# Plasma small molecules in fasted young adult female wild-type mice from a global GHR knockout colony

Blood plasma was collected after a 4-hour fast from young adult female wild-type mice bred alongside mice lacking the growth hormone receptor (GHR) in every tissue. Global GHR knockout mice cannot respond to growth hormone, have very low circulating IGF-1 and live longer than normal. These wild-type animals are the reference group, and the plasma was profiled by untargeted reversed-phase LC-MS in positive ion mode.

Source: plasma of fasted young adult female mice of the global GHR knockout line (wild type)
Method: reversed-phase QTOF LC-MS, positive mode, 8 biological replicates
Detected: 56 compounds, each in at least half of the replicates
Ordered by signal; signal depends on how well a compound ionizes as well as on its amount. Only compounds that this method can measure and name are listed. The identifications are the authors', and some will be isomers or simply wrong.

1. Leucine
2. Isoleucine
3. Butyrylcarnitine (tentative)
4. Pipecolic acid
5. Tyrosine
6. CAR 3:0 (tentative)
7. LPC 16:0
8. Carnitine
9. Glucose
10. Pyridoxal
11. Creatine
12. 5-Aminopentanoic acid
13. Pantothenic acid
14. Valine
15. Tryptophan
16. Hexanoylcarnitine (tentative)
17. Cholesterol
18. Isovalerylcarnitine (tentative)
19. Citric acid
20. Proline
21. Uric acid
22. Phenylalanine
23. 2-Hydroxyquinoline
24. Azelaic acid
25. N-Acetylphenylalanine
26. Thymidine
27. N-Acetyltryptophan
28. Elaidic acid
29. N-Acetylserine: detected in 6 of 8
30. Urocanic acid
31. 5-Hydroxytryptophan: detected in 5 of 8
32. Suberic acid
33. CAR 12:0
34. Sarcosine
35. Methyl indole-3-acetate
36. 3-Hydroxybenzaldehyde
37. Lysine
38. Prostaglandin E2: detected in 7 of 8
39. AMP
40. 1-Methylnicotinamide
41. 1-Methyladenosine: detected in 6 of 8
42. Epinephrine: detected in 7 of 8
43. Uridine
44. Glutathione disulfide
45. Choline
46. LPC 20:0: detected in 5 of 8
47. Guanine
48. LPE 18:0
49. 4-Pyridoxic acid
50. Progesterone
51. DG 16:0_16:0
52. Deoxyguanosine
53. Deoxyuridine: detected in 4 of 8
54. 11-Deoxycorticosterone: detected in 5 of 8
55. Ornithine
56. Norepinephrine: detected in 4 of 8

Leucine and isoleucine give the largest signals, followed by monoacylglycerol 18:1 and short-chain acylcarnitines. Peak area depends strongly on how well each compound ionises, so ranks across different compounds do not reflect molar concentration; glucose, for example, ionises poorly. Several acylcarnitines are only tentatively identified.